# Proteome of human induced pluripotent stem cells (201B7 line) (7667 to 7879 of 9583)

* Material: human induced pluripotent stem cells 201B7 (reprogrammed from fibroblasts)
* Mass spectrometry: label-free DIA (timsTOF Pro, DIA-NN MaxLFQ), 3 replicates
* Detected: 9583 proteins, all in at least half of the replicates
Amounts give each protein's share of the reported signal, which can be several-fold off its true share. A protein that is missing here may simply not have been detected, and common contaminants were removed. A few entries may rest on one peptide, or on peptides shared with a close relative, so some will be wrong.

gene_name	protein_id	protein_name	amount (ppm)	seen_in
ARL6	Q9H0F7	ADP-ribosylation factor-like protein 6	9.4	3/3
FAM76A	Q8TAV0	Protein FAM76A	9.4	3/3
INPP5A	Q14642	Inositol polyphosphate-5-phosphatase A	9.4	3/3
RNFT2	Q96EX2	E3 ubiquitin-protein ligase RNFT2	9.4	3/3
PPP2R2B	Q00005	Serine/threonine-protein phosphatase 2A 55 kDa regulatory subunit B beta isoform	9.4	3/3
ZNF260	Q3ZCT1	Zinc finger protein 260	9.4	3/3
TP53	P04637	Cellular tumor antigen p53	9.4	3/3
EPHA4	P54764	Ephrin type-A receptor 4	9.4	3/3
AIRIM	Q9NX04	AFG2-interacting ribosome maturation factor	9.4	3/3
ZFTA	C9JLR9	Zinc finger translocation-associated protein	9.4	2/3
ARRB1	P49407	Beta-arrestin-1	9.4	3/3
PGAM2	P15259	Phosphoglycerate mutase 2	9.4	3/3
POM121C	A8CG34	Nuclear envelope pore membrane protein POM 121C	9.4	3/3
TTC31	Q49AM3	Tetratricopeptide repeat protein 31	9.4	3/3
ENTPD4	Q9Y227	Ectonucleoside triphosphate diphosphohydrolase 4	9.3	3/3
FANCF	Q9NPI8	Fanconi anemia group F protein	9.3	3/3
ZNF445	P59923	Zinc finger protein 445	9.3	3/3
UBOX5	O94941	RING finger protein 37	9.3	3/3
DPP7	Q9UHL4	Dipeptidyl peptidase 2	9.3	3/3
FYCO1	Q9BQS8	FYVE and coiled-coil domain-containing protein 1	9.3	3/3
KIFAP3	Q92845	Kinesin-associated protein 3	9.3	3/3
ENOX2	Q16206	Ecto-NOX disulfide-thiol exchanger 2	9.3	3/3
GMEB1	Q9Y692	Glucocorticoid modulatory element-binding protein 1	9.3	3/3
PRPF18	Q99633	Pre-mRNA-splicing factor 18	9.3	3/3
FAM193B	Q96PV7	Protein FAM193B	9.3	3/3
ZNF429	Q86V71	Zinc finger protein 429	9.3	2/3
PSMD1	Q99460	26S proteasome non-ATPase regulatory subunit 1	9.3	3/3
PKN3	Q6P5Z2	Serine/threonine-protein kinase N3	9.3	3/3
LRP6	O75581	Low-density lipoprotein receptor-related protein 6	9.3	3/3
LIN54	Q6MZP7	Protein lin-54 homolog	9.3	3/3
SH3BP5	O60239	SH3 domain-binding protein 5	9.3	3/3
AHI1-DT	P0C7V0	Putative uncharacterized protein encoded by LINC00271	9.3	2/3
LZTS3	O60299	Leucine zipper putative tumor suppressor 3	9.3	3/3
FAM185A	Q8N0U4	Protein FAM185A	9.3	3/3
KCTD6	Q8NC69	BTB/POZ domain-containing protein KCTD6	9.3	3/3
SAMD8	Q96LT4	Sphingomyelin synthase-related protein 1	9.3	3/3
TNRC6A	Q8NDV7	Trinucleotide repeat-containing gene 6A protein	9.3	3/3
GREB1L	Q9C091	GREB1-like protein	9.3	3/3
PLEKHA8	Q96JA3	Pleckstrin homology domain-containing family A member 8	9.2	3/3
CLSTN3	Q9BQT9	Calsyntenin-3	9.2	3/3
KIZ	Q2M2Z5	Centrosomal protein kizuna	9.2	3/3
BNIP3L	O60238	BCL2/adenovirus E1B 19 kDa protein-interacting protein 3-like	9.2	3/3
ULBP3	Q9BZM4	UL16-binding protein 3	9.2	2/3
RHBDF2	Q6PJF5	Inactive rhomboid protein 2	9.2	3/3
ZGRF1	Q86YA3	5'-3' DNA helicase ZGRF1	9.2	3/3
APOBR	Q0VD83	Apolipoprotein B receptor	9.2	3/3
TM7SF3	Q9NS93	Transmembrane 7 superfamily member 3	9.2	3/3
TEK	Q02763	Angiopoietin-1 receptor	9.2	3/3
MKNK2	Q9HBH9	MAP kinase-interacting serine/threonine-protein kinase 2	9.2	3/3
CDS1	Q92903	Phosphatidate cytidylyltransferase 1	9.2	3/3
ZNF257	Q9Y2Q1	Zinc finger protein 257	9.2	2/3
PIK3CA	P42336	Phosphatidylinositol 4,5-bisphosphate 3-kinase catalytic subunit alpha isoform	9.2	3/3
SAP30L	Q9HAJ7	Histone deacetylase complex subunit SAP30L	9.2	3/3
SERPINI1	Q99574	Neuroserpin	9.2	3/3
TNFRSF12A	Q9NP84	Tumor necrosis factor receptor superfamily member 12A	9.2	3/3
PCNX3	Q9H6A9	Pecanex-like protein 3	9.2	3/3
UNC5D	Q6UXZ4	Netrin receptor UNC5D	9.2	3/3
TRMT10A	Q8TBZ6	tRNA methyltransferase 10 homolog A	9.2	3/3
NICOL1	Q5BLP8	NELL2-interacting cell ontogeny regulator 1	9.2	3/3
TMEM17	Q86X19	Transmembrane protein 17	9.1	3/3
WDR25	Q64LD2	WD repeat-containing protein 25	9.1	3/3
ZNF664	Q8N3J9	Zinc finger protein 664	9.1	3/3
RHBDD1	Q8TEB9	Rhomboid-related protein 4	9.1	3/3
CCNO	P22674	Cyclin-O	9.1	3/3
KIF3C	O14782	Kinesin-like protein KIF3C	9.1	3/3
JAG1	P78504	Protein jagged-1	9.1	3/3
HOMEZ	Q8IX15	Homeobox and leucine zipper protein Homez	9.1	3/3
CCDC90B	Q9GZT6	Coiled-coil domain-containing protein 90B, mitochondrial	9.1	3/3
SOS1	Q07889	Son of sevenless homolog 1	9.1	3/3
RESF1	Q9HCM1	Retroelement silencing factor 1	9.1	3/3
FANCB	Q8NB91	Fanconi anemia group B protein	9.1	3/3
BOK	Q9UMX3	Bcl-2-related ovarian killer protein	9.1	3/3
CLGN	O14967	Calmegin	9.1	3/3
AMPD3	Q01432	AMP deaminase 3	9.1	3/3
PPP1R14A	Q96A00	Protein phosphatase 1 regulatory subunit 14A	9.1	3/3
DYNC2LI1	Q8TCX1	Cytoplasmic dynein 2 light intermediate chain 1	9.1	3/3
BORCS6	Q96GS4	BLOC-1-related complex subunit 6	9.1	3/3
GRM4	Q14833	Metabotropic glutamate receptor 4	9.1	3/3
SLC20A2	Q08357	Sodium-dependent phosphate transporter 2	9.1	3/3
SOX15	O60248	Transcription factor SOX-15	9.1	3/3
MFSD1	Q9H3U5	Lysosomal dipeptide transporter MFSD1	9.1	3/3
ADPRH	P54922	ADP-ribosylhydrolase ARH1	9.1	3/3
LHFPL2	Q6ZUX7	LHFPL tetraspan subfamily member 2 protein	9	3/3
ZNF555	Q8NEP9	Zinc finger protein 555	9	3/3
ACOX1	Q15067	Peroxisomal acyl-coenzyme A oxidase 1	9	3/3
FBXO11	Q86XK2	F-box only protein 11	9	3/3
SLC27A1	Q6PCB7	Long-chain fatty acid transport protein 1	9	3/3
KIAA1614	Q5VZ46	Uncharacterized protein KIAA1614	9	3/3
TANGO2	Q6ICL3	Transport and Golgi organization protein 2 homolog	9	3/3
RXRA	P19793	Retinoic acid receptor RXR-alpha	9	3/3
CAMK1D	Q8IU85	Calcium/calmodulin-dependent protein kinase type 1D	9	3/3
DUSP5	Q16690	Dual specificity protein phosphatase 5	9	2/3
VPS13D	Q5THJ4	Intermembrane lipid transfer protein VPS13D	9	3/3
OLFML2A	Q68BL7	Olfactomedin-like protein 2A	9	3/3
USP20	Q9Y2K6	Ubiquitin carboxyl-terminal hydrolase 20	9	3/3
ZNF639	Q9UID6	Zinc finger protein 639	9	3/3
IGFBP4	P22692	Insulin-like growth factor-binding protein 4	9	3/3
SYP	P08247	Synaptophysin	9	3/3
NECTIN3	Q9NQS3	Nectin-3	9	3/3
CEP250	Q9BV73	Centrosome-associated protein CEP250	9	3/3
TC2N	Q8N9U0	Tandem C2 domains nuclear protein	9	3/3
NKAPD1	Q6ZUT1	Uncharacterized protein NKAPD1	9	3/3
UNK	Q9C0B0	RING finger protein unkempt homolog	9	3/3
ZNF551	Q7Z340	Zinc finger protein 551	9	3/3
TBC1D10A	Q9BXI6	TBC1 domain family member 10A	9	3/3
C8orf48	Q96LL4	Uncharacterized protein C8orf48	8.9	2/3
FANCG	O15287	Fanconi anemia group G protein	8.9	3/3
NUP210L	Q5VU65	Nuclear pore membrane glycoprotein 210-like	8.9	3/3
SMARCA2	P51531	SWI/SNF-related matrix-associated actin-dependent regulator of chromatin subfamily A member 2	8.9	3/3
NLRP3	Q96P20	NACHT, LRR and PYD domains-containing protein 3	8.9	3/3
ASXL1	Q8IXJ9	Polycomb group protein ASXL1	8.9	3/3
CYP4X1	Q8N118	Cytochrome P450 4X1	8.9	3/3
SERGEF	Q9UGK8	Secretion-regulating guanine nucleotide exchange factor	8.9	3/3
C1orf43	Q9BWL3	Protein C1orf43	8.9	3/3
GNE	Q9Y223	Bifunctional UDP-N-acetylglucosamine 2-epimerase/N-acetylmannosamine kinase	8.9	3/3
LBP	P18428	Lipopolysaccharide-binding protein	8.9	2/3
NCKAP5L	Q9HCH0	Nck-associated protein 5-like	8.9	3/3
OR2M4	Q96R27	Olfactory receptor 2M4	8.9	3/3
OSBPL5	Q9H0X9	Oxysterol-binding protein-related protein 5	8.9	3/3
STRADA	Q7RTN6	STE20-related kinase adapter protein alpha	8.9	3/3
TUBGCP5	Q96RT8	Gamma-tubulin complex component 5	8.9	3/3
FOXRED2	Q8IWF2	FAD-dependent oxidoreductase domain-containing protein 2	8.9	3/3
TMEM87B	Q96K49	Transmembrane protein 87B	8.9	3/3
TSPAN33	Q86UF1	Tetraspanin-33	8.9	3/3
C2CD4C	Q8TF44	C2 calcium-dependent domain-containing protein 4C	8.9	3/3
MARCHF6	O60337	E3 ubiquitin-protein ligase MARCHF6	8.9	3/3
TTC39B	Q5VTQ0	Tetratricopeptide repeat protein 39B	8.9	3/3
B3GALT6	Q96L58	Beta-1,3-galactosyltransferase 6	8.9	3/3
CDR2	Q01850	Cerebellar degeneration-related protein 2	8.9	3/3
HYAL2	Q12891	Hyaluronidase-2	8.9	3/3
KLF12	Q9Y4X4	Krueppel-like factor 12	8.9	3/3
MCC	P23508	Colorectal mutant cancer protein	8.8	3/3
ST8SIA3	O43173	Alpha-N-acetylneuraminate alpha-2,8-sialyltransferase ST8SIA3	8.8	3/3
ZNF250	P15622	Zinc finger protein 250	8.8	3/3
MYO1H	Q8N1T3	Unconventional myosin-Ih	8.8	3/3
SLC25A44	Q96H78	Solute carrier family 25 member 44	8.8	3/3
VASN	Q6EMK4	Vasorin	8.8	3/3
ANKRD49	Q8WVL7	Ankyrin repeat domain-containing protein 49	8.8	3/3
HEPHL1	Q6MZM0	Ferroxidase HEPHL1	8.8	2/3
METTL8	Q9H825	tRNA N(3)-cytidine methyltransferase METTL8, mitochondrial	8.8	3/3
TMEM164	Q5U3C3	Transmembrane protein 164	8.8	3/3
STIL	Q15468	SCL-interrupting locus protein	8.8	3/3
KAT6A	Q92794	Histone acetyltransferase KAT6A	8.8	3/3
IRAK1	P51617	Interleukin-1 receptor-associated kinase 1	8.8	3/3
PDE7A	Q13946	High affinity 3',5'-cyclic-AMP phosphodiesterase 7A	8.8	3/3
TMEM131L	A2VDJ0	Transmembrane protein 131-like	8.8	3/3
FRAT2	O75474	GSK-3-binding protein FRAT2	8.8	3/3
PATZ1	Q9HBE1	POZ-, AT hook-, and zinc finger-containing protein 1	8.8	2/3
OBSCN	Q5VST9	Obscurin	8.8	2/3
SHOC1	Q5VXU9	Protein shortage in chiasmata 1 ortholog	8.8	3/3
SYT2	Q8N9I0	Synaptotagmin-2	8.8	3/3
HELZ2	Q9BYK8	3'-5' exoribonuclease HELZ2	8.8	3/3
HEPH	Q9BQS7	Hephaestin	8.8	3/3
ZDHHC17	Q8IUH5	Palmitoyltransferase ZDHHC17	8.8	3/3
PLP2	Q04941	Proteolipid protein 2	8.8	3/3
AKIRIN1	Q9H9L7	Akirin-1	8.8	3/3
PRKN	O60260	E3 ubiquitin-protein ligase parkin	8.7	2/3
ARL5B	Q96KC2	ADP-ribosylation factor-like protein 5B	8.7	3/3
PEX2	P28328	Peroxisome biogenesis factor 2	8.7	3/3
PREX2	Q70Z35	Phosphatidylinositol 3,4,5-trisphosphate-dependent Rac exchanger 2 protein	8.7	3/3
SETD9	Q8NE22	SET domain-containing protein 9	8.7	3/3
CHST10	O43529	Carbohydrate sulfotransferase 10	8.7	3/3
PRKCB	P05771	Protein kinase C beta type	8.7	3/3
ZNF107	Q9UII5	Zinc finger protein 107	8.7	3/3
GOLGA1	Q92805	Golgin subfamily A member 1	8.7	3/3
ZNF777	Q9ULD5	Zinc finger protein 777	8.7	3/3
CPAP	Q9HC77	Centrosomal P4.1-associated protein	8.7	3/3
AMMECR1L	Q6DCA0	AMMECR1-like protein	8.7	3/3
TIGD2	Q4W5G0	Tigger transposable element-derived protein 2	8.7	3/3
CCM2	Q9BSQ5	Cerebral cavernous malformations 2 protein	8.7	3/3
KLHL22	Q53GT1	Kelch-like protein 22	8.7	3/3
FUT1	P19526	Galactoside alpha-(1,2)-fucosyltransferase 1	8.7	3/3
NLRP5	P59047	NACHT, LRR and PYD domains-containing protein 5	8.7	3/3
MUC12	Q9UKN1	Mucin-12	8.7	3/3
TPST1	O60507	Protein-tyrosine sulfotransferase 1	8.7	3/3
MED13	Q9UHV7	Mediator of RNA polymerase II transcription subunit 13	8.7	3/3
ROR2	Q01974	Tyrosine-protein kinase transmembrane receptor ROR2	8.7	3/3
GLB1L	Q6UWU2	Beta-galactosidase-1-like protein	8.6	3/3
CDCA4	Q9BXL8	Cell division cycle-associated protein 4	8.6	3/3
FAM161A	Q3B820	Protein FAM161A	8.6	3/3
CLMN	Q96JQ2	Calmin	8.6	3/3
TTC12	Q9H892	Tetratricopeptide repeat protein 12	8.6	3/3
ZNF304	Q9HCX3	Zinc finger protein 304	8.6	2/3
SEL1L3	Q68CR1	Protein sel-1 homolog 3	8.6	3/3
NAGPA	Q9UK23	N-acetylglucosamine-1-phosphodiester alpha-N-acetylglucosaminidase	8.6	3/3
DPY19L4	Q7Z388	Probable C-mannosyltransferase DPY19L4	8.6	2/3
EIF4E1B	A6NMX2	Eukaryotic translation initiation factor 4E type 1B	8.6	3/3
TRAF3IP1	Q8TDR0	TRAF3-interacting protein 1	8.6	3/3
ZDHHC4	Q9NPG8	Palmitoyltransferase ZDHHC4	8.6	3/3
NR1H2	P55055	Oxysterols receptor LXR-beta	8.6	3/3
ZDHHC20	Q5W0Z9	Palmitoyltransferase ZDHHC20	8.6	3/3
MSL3	Q8N5Y2	MSL complex subunit 3	8.6	3/3
MYO1B	O43795	Unconventional myosin-Ib	8.6	3/3
CRB2	Q5IJ48	Protein crumbs homolog 2	8.6	3/3
UBAC1	Q9BSL1	Ubiquitin-associated domain-containing protein 1	8.6	3/3
STEAP2	Q8NFT2	Metalloreductase STEAP2	8.6	3/3
DCAF10	Q5QP82	DDB1- and CUL4-associated factor 10	8.6	3/3
USE1	Q9NZ43	Vesicle transport protein USE1	8.6	3/3
SNX14	Q9Y5W7	Sorting nexin-14	8.6	3/3
HEPACAM	Q14CZ8	Hepatic and glial cell adhesion molecule	8.6	2/3
ZNF605	Q86T29	Zinc finger protein 605	8.5	3/3
HEXD	Q8WVB3	Hexosaminidase D	8.5	3/3
CENPB	P07199	Major centromere autoantigen B	8.5	3/3
MAP9	Q49MG5	Microtubule-associated protein 9	8.5	3/3
VANGL1	Q8TAA9	Vang-like protein 1	8.5	3/3
CRLF1	O75462	Cytokine receptor-like factor 1	8.5	3/3
PXMP2	Q9NR77	Peroxisomal membrane protein 2	8.5	3/3
PIK3CB	P42338	Phosphatidylinositol 4,5-bisphosphate 3-kinase catalytic subunit beta isoform	8.5	3/3
ERBB3	P21860	Receptor tyrosine-protein kinase erbB-3	8.5	3/3
INO80E	Q8NBZ0	INO80 complex subunit E	8.5	3/3
RBKS	Q9H477	Ribokinase	8.5	3/3
DPP8	Q6V1X1	Dipeptidyl peptidase 8	8.5	3/3
SPSB2	Q99619	SPRY domain-containing SOCS box protein 2	8.5	2/3